== DGR2, 2-deoxy-glucose resistant protein 2, Saccharomyces cerevisiae ==

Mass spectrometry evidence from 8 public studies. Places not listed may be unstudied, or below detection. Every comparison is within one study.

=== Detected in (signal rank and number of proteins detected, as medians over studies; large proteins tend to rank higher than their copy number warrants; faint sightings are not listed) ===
- cultured cells; no. 2000 of 3900 (4 studies, 1700 to 2700)

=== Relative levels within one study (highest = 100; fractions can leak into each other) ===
- fractions of cultured cells: ER membranes, Rtn1 immunoisolation 100, crude membranes 24, carbonate-washed membranes 21, whole 13

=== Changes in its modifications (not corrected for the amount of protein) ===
- S17 phosphorylation (P32330): Saccharomyces cerevisiae wild-type cells grown in synthetic dextrose complete medium; nitrogen starvation vs exponential growth, wild type: 1.7-fold higher (n=6)
- S45 phosphorylation (P32330): Saccharomyces cerevisiae cells grown in SD medium; 8 days of starvation vs exponential growth, both untreated: quantified only in day 8 untreated (n=3)
- S716 phosphorylation (P32330): Saccharomyces cerevisiae cells grown in SD medium; 8 days of starvation vs exponential growth, both untreated: 7.6-fold lower (n=3)
- S716 phosphorylation (P32330): Saccharomyces cerevisiae cells grown in SD medium; heat shock vs exponential growth, both untreated: 3.3-fold lower (n=3)
- S716 phosphorylation (P32330): Saccharomyces cerevisiae BY4741 cells; starvation vs exponential growth: 3.3-fold lower (n=2)
- S758 phosphorylation (P32330): Saccharomyces cerevisiae cells grown in SD medium; 8 days of starvation vs exponential growth, both untreated: quantified only in day 8 untreated (n=3)
- S93 phosphorylation (P32330): Saccharomyces cerevisiae BY4741 cells; starvation vs exponential growth: 3.7-fold lower (n=2)
- S96 phosphorylation (P32330): Saccharomyces cerevisiae cells grown in synthetic dextrose complete medium; rapamycin for 1 h vs untreated, in npr1 deletion cells: 1.5-fold higher (n=3)
- T25 phosphorylation (P32330): Saccharomyces cerevisiae wild-type cells grown in synthetic dextrose complete medium; nitrogen starvation vs exponential growth, wild type: 1.8-fold higher (n=6)